## Human MCF10A breast epithelial cells treated with a manganese–platinum adduct (Mn2L2Pt)

Mn2L2Pt is a self-assembled adduct in which a dinuclear manganese superoxide dismutase/catalase mimetic core is coordinated to the carboxylate of PtDAPCl2, a platinum(II) complex of 2,3-diaminopropionic acid. Platinum(II) drugs damage DNA, and the manganese part was designed to modulate oxidative stress. Non-tumorigenic MCF10A breast epithelial cells exposed to the adduct were compared with untreated cells.

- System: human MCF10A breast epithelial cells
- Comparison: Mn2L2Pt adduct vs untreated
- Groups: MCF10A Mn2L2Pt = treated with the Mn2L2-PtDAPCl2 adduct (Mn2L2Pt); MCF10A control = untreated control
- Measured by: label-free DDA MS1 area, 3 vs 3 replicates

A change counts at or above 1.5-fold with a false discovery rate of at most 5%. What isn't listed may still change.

Of 2551 proteins compared, 5 were higher and 4 lower in “MCF10A Mn2L2Pt” than in “MCF10A control”.

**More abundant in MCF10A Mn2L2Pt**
Gene	Protein	Fold	Replicates agreeing
LRSAM1	E3 ubiquitin-protein ligase LRSAM1	9.8x	3/3
CRABP2	Cellular retinoic acid-binding protein 2	4.8x	3/3
AKR1C2	Aldo-keto reductase family 1 member C2	3.5x	3/3
NQO1	NAD(P)H dehydrogenase [quinone] 1	2.6x	3/3
GCLC	Glutamate--cysteine ligase catalytic subunit	2.3x	3/3

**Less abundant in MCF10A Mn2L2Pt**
Gene	Protein	Fold	Replicates agreeing
SRPK1	SRSF protein kinase 1	4.6x	3/3
GLUL	Glutamine synthetase	4x	3/3
TACSTD2	Tumor-associated calcium signal transducer 2	3.6x	3/3
NDUFV2	NADH dehydrogenase [ubiquinone] flavoprotein 2, mitochondrial	2.7x	3/3

NQO1, GCLC and AKR1C2 rise together, a typical NRF2-driven antioxidant response. Two mitochondrial or metabolic proteins, NDUFV2 of complex I and glutamine synthetase, are lower. The very large fall of SEC24B is far beyond the usual range of label-free changes and likely reflects a protein near the detection limit, so it should be read with caution.